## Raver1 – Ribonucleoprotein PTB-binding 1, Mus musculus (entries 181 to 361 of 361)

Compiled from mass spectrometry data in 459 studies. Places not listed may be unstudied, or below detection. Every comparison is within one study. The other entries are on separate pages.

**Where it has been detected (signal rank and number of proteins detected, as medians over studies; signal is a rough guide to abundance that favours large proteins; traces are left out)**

  sublingual gland; rank 2000 of 3900 (1 study)
  brown adipose tissue; rank 2500 of 6000 (3 studies, 2300 to 2700)
  peritoneal macrophages; rank 2700 of 6800 (1 study)
  lung; rank 2700 of 6300 (13 studies, middle half 2200 to 3300)
  C2C12 myotubes; rank 2500 of 5400 (2 studies, 1900 to 3000)
  Paneth cells; rank 2300 of 4600 (1 study)
  podocytes; rank 3000 of 7400 (1 study)
  AML12 cells; rank 2200 of 4100 (3 studies, 1400 to 2400)
  3T3-L1 adipocytes; rank 1900 of 3000 (1 study)
  MII oocytes; rank 2500 of 5200 (2 studies, 2400 to 2600)
  large intestine; rank 3100 of 7300 (1 study)
  cerebellum; rank 2800 of 6200 (2 studies, 2500 to 3200)
  skeletal muscle; rank 3000 of 6500 (3 studies, 2700 to 4800)
  hippocampus; rank 3100 of 6800 (5 studies, 2000 to 5800)
  forebrain excitatory neurons; rank 2600 of 4700 (1 study)
  reprogrammed hepatocytes; rank 2300 of 3800 (1 study)
  tenocytes; rank 3000 of 6200 (1 study)
  gastric epithelial cells; rank 2500 of 4400 (1 study)
  subcutaneous white adipose tissue; rank 3200 of 6900 (2 studies, 3000 to 3300)
  Paneth cells (Mus musculus with Salmonella enterica); rank 2600 of 4600 (1 study)
  alveolar macrophages; rank 2400 of 4000 (1 study)
  intestinal crypts; rank 2400 of 4100 (1 study)
  heart; rank 3100 of 6200 (4 studies, 2700 to 3600)
  cortical neurons; rank 2900 of 5500 (5 studies, 1200 to 4300)
  Hepa 1-6 cells; rank 3100 of 6100 (2 studies, 3000 to 3200)
  dentate gyrus granule cell layer; rank 2400 of 3700 (1 study)
  calvaria; rank 2700 of 4600 (1 study)
  hippocampal neurons; rank 3500 of 7300 (2 studies, 3400 to 3500)
  MH22a cells; rank 3200 of 6300 (1 study)
  paw skin; rank 3400 of 6900 (2 studies, 3100 to 3700)
  splenic red pulp macrophages; rank 3300 of 6400 (1 study)
  gonadal white adipocytes; rank 3600 of 7600 (1 study)
  pericytes; rank 2900 of 5000 (1 study)
  mammary xenograft tumor (Homo sapiens with Mus musculus); rank 3800 of 8100 (1 study)
  kidney; rank 3400 of 6600 (11 studies, middle half 2900 to 3700)
  cortex; rank 3400 of 6700 (1 study)
  late 1-cell embryo; rank 3100 of 5200 (2 studies, 2700 to 3400)
  thoracic aorta; rank 3800 of 7900 (1 study)
  submandibular gland; rank 2700 of 3900 (1 study)
  liver; rank 3400 of 6300 (34 studies, middle half 2800 to 3700)
  retina; rank 3600 of 6700 (4 studies, 2200 to 5000)
  dentate gyrus; rank 3000 of 4700 (1 study)
  hepatocytes; rank 3700 of 7100 (2 studies, 2300 to 5100)
  hypothalamus; rank 3600 of 6300 (1 study)
  mini-oocytes; rank 3600 of 6000 (1 study)
  late 2-cell embryo; rank 3400 of 5200 (2 studies, 3300 to 3400)
  cerebral cortex; rank 3500 of 5700 (2 studies, 1700 to 5300)
  primary neurons; rank 4500 of 9200 (1 study)
  dorsal root ganglion; rank 4500 of 8800 (2 studies, 3700 to 5300)
  primary hepatocytes; rank 3400 of 4900 (2 studies)
  brain; rank 4000 of 6900 (7 studies, 3100 to 6000)
  kidney tubules; rank 3900 of 6600 (1 study)
  sciatic nerve; rank 4000 of 6700 (4 studies, 3100 to 4400)
  cortical astrocytes; rank 4000 of 6500 (1 study)
  pancreas; rank 4300 of 7400 (2 studies, 4200 to 4400)
  astrocytes; rank 4200 of 6800 (2 studies, 3700 to 4700)
  epididymal white adipose tissue; rank 4000 of 6100 (2 studies, 3100 to 4900)
  gonadal adipose tissue; rank 4500 of 6400 (1 study)
  thalamus; rank 5900 of 8800 (1 study)

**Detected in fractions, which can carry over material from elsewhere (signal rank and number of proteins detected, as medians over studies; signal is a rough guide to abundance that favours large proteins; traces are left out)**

  RAW264.7 cells, phagosomes; rank 26 of 2800 (1 study)
  early differentiated embryonic stem cells, chromatin; rank 300 of 4200 (1 study)
  iKras PDAC cells, RNA-bound proteins (OOPS interface); rank 240 of 2200 (1 study)
  embryonic stem cells, nuclear extract; rank 320 of 3800 (1 study)
  embryonic stem cells, nucleus; rank 480 of 6700 (1 study)
  bone marrow-derived dendritic cells, phagosomes; rank 280 of 2300 (1 study)
  embryonic stem cells, chromatin; rank 360 of 3400 (6 studies, 270 to 1100)
  epiblast stem cells, chromatin; rank 420 of 4000 (1 study)
  bone marrow-derived macrophages, phagosomes; rank 370 of 2100 (1 study)
  embryonic stem cells, acid-extracted histones; rank 300 of 1200 (1 study)
  Engelbreth-Holm-Swarm sarcoma, extracellular matrix; rank 360 of 1600 (1 study)
  pluripotent stem cells, chromatin; rank 730 of 5600 (1 study)
  mesothelial cells, membranes; rank 760 of 6000 (1 study)
  C2C12 cells, nucleus; rank 860 of 5800 (1 study)
  bone marrow, membranes; rank 1100 of 8500 (1 study)
  small intestinal epithelial cells, membranes; rank 1200 of 6400 (1 study)
  stem cells, chromatin; rank 1100 of 4600 (1 study)
  pancreas, soluble fraction; rank 1000 of 4000 (1 study)
  C2C12 cells, cytoplasm; rank 1400 of 6900 (1 study)
  hepatic stellate cells, membranes; rank 1100 of 3900 (1 study)
  bone marrow, cytoplasm; rank 1700 of 7300 (1 study)
  kidney, nuclear extract; rank 1900 of 7200 (1 study)
  liver, nuclear extract; rank 1900 of 6500 (1 study)
  lung, nuclear extract; rank 2000 of 7400 (1 study)

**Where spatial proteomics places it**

  nucleus, non-chromatin; E14TG2a cells
  nucleus; liver

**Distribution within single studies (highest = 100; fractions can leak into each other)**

  glomerular endothelial cells 100, mesangial cells 81, podocytes 22
  kidney 100, liver 61, brain 28
  thymus 100, spleen 95, lung 8
  blastocyst 100, MII oocytes 61, late 1-cell embryo 52, morula 50, down to 4-cell embryo 29
  microglia 100, BV-2 cells 31, cultured microglia 19
  small intestine 100, bone marrow 94, spleen 93, large intestine 59, down to brain 20
  paw skin 100, sciatic nerve 53, dorsal root ganglion 43, dorsal spinal cord 17
  fractions of neural stem cells: nucleus 100, whole 33, cytosol 10

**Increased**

  8-cell embryo vs 4-cell embryo [mouse oocytes and preimplantation embryos]: 1.6x (n=3)
  blastocyst vs full-grown oocyte [blastocysts from C57BL/6J female x PWK/PhJ male mice, cultured in vitro from 8-cell embryos vs full-grown oocytes of C57BL/6J female mice]: quantified only in Blastocyst (n=2)
  lysolecithin lesion at 7 dpi vs no injection [corpus callosum of mice]: 1.6x (n=4)
  lysolecithin lesion at 14 dpi vs no injection [corpus callosum of mice]: 1.8x (n=5)
  48 h vs 0 h [mouse embryonic stem cell-derived gastruloids]: 1.6x (n=3)
  72 h vs 0 h [mouse embryonic stem cell-derived gastruloids]: 1.5x (n=3)
  96 h vs 0 h [mouse embryonic stem cell-derived gastruloids]: 1.5x (n=3)
  120 h vs 0 h [mouse embryonic stem cell-derived gastruloids]: 1.5x (n=3)
  valinomycin with oleic acid vs valinomycin alone [mouse NIH-3T3 fibroblasts]: quantified only in Valinomycin + oleic acid (n=3)
  postnatal day 21 vs day 15 [oocytes isolated from mouse ovaries]: 12x (n=6)
  24 h 2D culture of primary hepatocytes vs whole liver [primary hepatocytes isolated from liver of adult male C57BL/6NTac mice and 2D-cultured vs liver of adult male C57BL/6NTac mice]: 2.9x (n=8)

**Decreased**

  anti-IgM (40 h) vs naive [B cells purified from lymph nodes of adult C57BL/6 mice]: 1.5x (n=3)
  anti-IgM + anti-CD40 (40 h) vs naive [B cells purified from lymph nodes of adult C57BL/6 mice]: 1.5x (n=3)
  Compound 27 Elovl1 inhibitor (7 days) vs vehicle [membrane fraction of bone marrow cells from INR leukemic mice co-cultured with bone marrow endothelial cells]: 5x (n=3)
  CD3/CD28 stimulation for 48 h vs not stimulated, Foxk1 knockout [CD8+ T cells from wild-type mice]: 1.5x (n=4)
  oxaliplatin (50 uM, 48 h) vs vehicle [cultured dorsal root ganglion explants of adult wild-type mice]: 1.6x (n=4)
  serum/LIF steady state vs 2iL ground state [mouse E14Tg2a embryonic stem cells]: 1.8x (n=3)
  epiblast-like stem cells (72 h) vs 2iL ground state [mouse E14Tg2a embryonic stem cells]: 1.6x (n=3)
  2iL to serum/LIF for 3 days vs 2iL [mouse E14Tg2a embryonic stem cells]: 1.6x (n=3)
  2iL to serum/LIF for 7 days vs 2iL [mouse E14Tg2a embryonic stem cells]: 1.8x (n=3)
  6-AN/Cys@ZIF-8 (24 h) vs untreated [mouse Hepa1-6 hepatoma cells]: 1.6x (n=4)
  4 weeks vs 1 week of age [kidney of C57BL/6J mice]: 1.7x (n=10)
  late 2-cell embryo vs late 1-cell embryo [mouse oocytes and preimplantation embryos]: 1.5x (n=3)
  postnatal day 1 vs embryonic day 15.5, wild type [whole lenses of postnatal day 1 C57BL/6J mice vs whole lenses of embryonic day 15.5 C57BL/6J mice]: 1.4x (n=3)
  E15.5 vs E14 [neocortex lysate of CD-1 mice]: 1.5x (n=3)
  P0 vs E17 [neocortex lysate of CD-1 mice]: 1.6x (n=3)
  valinomycin vs vehicle [mouse NIH-3T3 fibroblasts]: quantified only in DMSO control (n=3)
  postnatal day 15 vs day 10 [oocytes isolated from mouse ovaries]: 6x (n=6)
  beta-cell Vps41 knockout vs floxed control [pancreatic islets of female mice]: 1.8x (n=3)
  zygotene vs leptotene spermatocytes [sorted male germ cells from mouse testis]: 1.5x (n=3)
  high-fat diet in low responders vs control diet [subcutaneous white adipose tissue of adult male C57BL/6 mice]: 1.8x (n=5)

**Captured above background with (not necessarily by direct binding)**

  CD5-OST pull-down vs wild-type control pull-down, not stimulated [Strep-Tactin pull-downs from short-term expanded primary CD4+ T cells of mice]: 3x (n=3)
  CD5-OST pull-down vs wild-type control pull-down, anti-CD3 and anti-CD4 stimulation for 30 s [Strep-Tactin pull-downs from short-term expanded primary CD4+ T cells of mice]: 5.7x (n=3)
  CD5-OST pull-down vs wild-type control pull-down, anti-CD3 and anti-CD4 stimulation for 120 s [Strep-Tactin pull-downs from short-term expanded primary CD4+ T cells of mice]: 5.5x (n=3)
  Tim-3-OST pull-down vs wild-type control pull-down, pervanadate for 30 s [Strep-Tactin pull-downs from expanded primary CD4+ T cells of mice]: quantified only in Tim-3 30 s (n=3)
  anti-ESRRB IP vs control antibody IP, asynchronous cells [control-antibody and anti-ESRRB chromatin immunoprecipitates from crosslinked mouse E14 embryonic stem cells]: quantified only in Asyn ESRRB IP (n=3)
  EU-labelled vs no-EU control, 0 h of NANOG degradation [EU-RNA click-chemistry pull-downs from mouse embryonic stem cells]: quantified only in EU 0 h (n=3)
  EU-labelled vs no-EU control, 2 h of NANOG degradation [EU-RNA click-chemistry pull-downs from mouse embryonic stem cells]: 2.2x (n=3)
  mTurbo-RBM7 (10 min biotin) vs untagged cells (10 min biotin) [streptavidin pull-downs from mouse embryonic stem cells]: quantified only in RBM7 10 min (n=3)
  anti-PER2 immunoprecipitation vs IgG control, wild-type extract [immunoprecipitates from liver nuclear extracts of mice]: 7.1x (n=2)
  anti-PER2 immunoprecipitation from wild-type vs Per1/2 knockout extract [immunoprecipitates from liver nuclear extracts of mice]: 3.2x (n=2)
  BMAL1 pull-down vs IgG control, ZT7 [chromatin immunoprecipitates from formaldehyde-crosslinked lung of C57BL/6N mice]: 3x (n=3)
  UV-crosslinked vs non-crosslinked oligo-dT pull-down, hypoxia [oligo-dT pull-downs of mRNA-bound proteins from mouse mIMCD-3 cells]: quantified only in hypoxia crosslinked (n=3)
  double-stranded ISD vs single-stranded ISD DNA [nucleic acid affinity pull-downs from lysates of mouse RAW 264.7 macrophages]: 3.8x (n=4)
  RNA:ISD hybrid vs single-stranded ISD DNA [nucleic acid affinity pull-downs from lysates of mouse RAW 264.7 macrophages]: 4.5x (n=4)

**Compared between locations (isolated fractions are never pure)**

  brain capillary fraction vs whole brain lysate [Mus musculus]: 1.7x higher (n=4)
  isolated brain endothelial cells vs full brain tissue [Mus musculus]: 12x higher (n=4)
  kidney vs brain [Mus musculus]: 3.5x higher (n=2)
  liver vs brain [Mus musculus]: 1.3x higher (n=2)
  nucleus vs whole cell input [mouse neural stem cells]: 3x higher (n=4)
  nucleus vs cytosol [mouse neural stem cells]: 10x higher (n=4)
  podocytes vs endothelial cells [Mus musculus]: 3.9x lower (n=5)
  TIS vs parental cell lysate [Mus musculus T-cell blasts]: 4.8x lower (n=3)
  exosomes vs parental cell lysate [Mus musculus T-cell blasts]: 56x lower (n=3)
  TIS vs parental cell lysate [Mus musculus T-cell blasts]: 11x lower (n=3)
  exosomes vs parental cell lysate [Mus musculus T-cell blasts]: 19x lower (n=3)

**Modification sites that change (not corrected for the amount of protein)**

  S14 phosphorylation (Q9CW46): EPO vs untreated, wild-type JAK2 [mouse Ba/F3 pro-B cells expressing JAK2]: 1.5x lower (n=4)
  S14 phosphorylation (Q9CW46): ruxolitinib and EPO vs EPO alone, wild-type JAK2 [mouse Ba/F3 pro-B cells expressing JAK2]: 1.6x higher (n=4)
  S290 phosphorylation (Q9CW46): EPO vs untreated, wild-type JAK2 [mouse Ba/F3 pro-B cells expressing JAK2]: 4x higher (n=4)
  S290 phosphorylation (Q9CW46): ruxolitinib and EPO vs EPO alone, wild-type JAK2 [mouse Ba/F3 pro-B cells expressing JAK2]: quantified only in WT EPO (n=4)
  S499 phosphorylation (Q9CW46): insulin (100 nM, 10 min) vs no insulin, in MPQ-treated cells [mouse 3T3-L1 adipocytes differentiated in culture]: quantified only in MPQ insulin (n=4)
  S499 phosphorylation (Q9CW46): chronic insulin vs untreated, both insulin-stimulated [mouse 3T3-L1 adipocytes differentiated in culture]: 14x lower (n=4)
  S499 phosphorylation (Q9CW46): antimycin A vs untreated, both insulin-stimulated [mouse 3T3-L1 adipocytes differentiated in culture]: 2.2x lower (n=4)
  S576 phosphorylation (Q9CW46): BCNU and auranofin (2 h) vs untreated, both stimulated with insulin [3T3-L1 adipocytes differentiated in culture from fibroblasts]: 1.6x higher (n=4)
  S576 phosphorylation (Q9CW46): insulin stimulation vs no insulin, both untreated [3T3-L1 adipocytes differentiated in culture from fibroblasts]: 1.9x higher (n=4)
  S576 phosphorylation (Q9CW46): insulin (100 nM, 10 min) vs no insulin, in control cells [mouse 3T3-L1 adipocytes differentiated in culture]: 2.2x higher (n=6)
  S576 phosphorylation (Q9CW46): insulin (100 nM, 10 min) vs no insulin, in dexamethasone-treated cells [mouse 3T3-L1 adipocytes differentiated in culture]: 2.4x higher (n=4)
  S576 phosphorylation (Q9CW46): insulin (100 nM, 10 min) vs no insulin, in MPQ-treated cells [mouse 3T3-L1 adipocytes differentiated in culture]: 2x higher (n=4)
  S576 phosphorylation (Q9CW46): insulin (100 nM, 10 min) vs no insulin, in antimycin A-treated cells [mouse 3T3-L1 adipocytes differentiated in culture]: 1.7x higher (n=4); this study has 2 more such comparisons
  S576 phosphorylation (Q9CW46): EPO vs untreated, wild-type JAK2 [mouse Ba/F3 pro-B cells expressing JAK2]: 1.6x higher (n=4)
  S576 phosphorylation (Q9CW46): ruxolitinib and EPO vs EPO alone, wild-type JAK2 [mouse Ba/F3 pro-B cells expressing JAK2]: 2.2x lower (n=4)
  S576 phosphorylation (Q9CW46): HBSS starvation (1 h) vs fed DMEM, in ULK1-re-expressing cells [ULK1/ULK2 double knockout mouse embryonic fibroblasts]: 1.9x lower (n=5)
  S576 phosphorylation (Q9CW46): day 3 vs day 1 after plating, wild-type Erk1 [mouse NIH3T3 cell clones stably expressing human Erk1]: 3.1x lower (n=3)
  S576 phosphorylation (Q9CW46): day 3 vs day 1 after plating, Erk1 R84H [mouse NIH3T3 cell clones stably expressing human Erk1]: 7.7x lower (n=3)
  S576 phosphorylation (Q9CW46): day 3 vs day 1 after plating, Erk1 R84S [mouse NIH3T3 cell clones stably expressing human Erk1]: 3.2x lower (n=3)
  S576 phosphorylation (Q9CW46): BVD-523 vs no inhibitor, Erk1 R84S, day 3 [mouse NIH3T3 cell clones stably expressing human Erk1]: 4.6x lower (n=3)
  S6 phosphorylation (Q9CW46): Ybx1 shRNA knockdown vs non-targeting shRNA [mouse Ba/F3 pro-B cells expressing JAK2 V617F]: 1.5x higher (n=4)
  S626 phosphorylation (Q9CW46): day 3 vs day 1 after plating, Erk1 R84H [mouse NIH3T3 cell clones stably expressing human Erk1]: 1.9x lower (n=3)
  S631 phosphorylation (Q9CW46): antimycin A vs untreated, both insulin-stimulated [mouse 3T3-L1 adipocytes differentiated in culture]: 4.9x higher (n=4)
  S652 phosphorylation (Q9CW46): etoposide (0.5 µM, 4 h) vs untreated [mouse embryonic stem cells grown in SILAC medium]: 2.2x lower (n=2)
  S677 phosphorylation (Q9CW46): HBSS starvation (1 h) vs fed DMEM, in ULK1-re-expressing cells [ULK1/ULK2 double knockout mouse embryonic fibroblasts]: 2.2x lower (n=5)
  T23 phosphorylation (Q9CW46): ruxolitinib and EPO vs EPO alone, wild-type JAK2 [mouse Ba/F3 pro-B cells expressing JAK2]: 1.7x higher (n=4)
  T469 phosphorylation (Q9CW46): insulin (100 nM, 10 min) vs no insulin, in dexamethasone-treated cells [mouse 3T3-L1 adipocytes differentiated in culture]: 1.6x higher (n=4)
  T469 phosphorylation (Q9CW46): BVD-523 vs no inhibitor, Erk1 R84S, day 3 [mouse NIH3T3 cell clones stably expressing human Erk1]: 2.3x lower (n=3)
  T494 phosphorylation (Q9CW46): BCNU and auranofin (2 h) vs untreated, both stimulated with insulin [3T3-L1 adipocytes differentiated in culture from fibroblasts]: 3.1x higher (n=4)
  T494 phosphorylation (Q9CW46): TNF vs untreated, both insulin-stimulated [mouse 3T3-L1 adipocytes differentiated in culture]: 1.9x lower (n=4)
  T494 phosphorylation (Q9CW46): antimycin A vs untreated, both insulin-stimulated [mouse 3T3-L1 adipocytes differentiated in culture]: 2.2x lower (n=4)
  T494 phosphorylation (Q9CW46): HBSS starvation (1 h) vs fed DMEM, in ULK1-re-expressing cells [ULK1/ULK2 double knockout mouse embryonic fibroblasts]: 2.6x lower (n=5)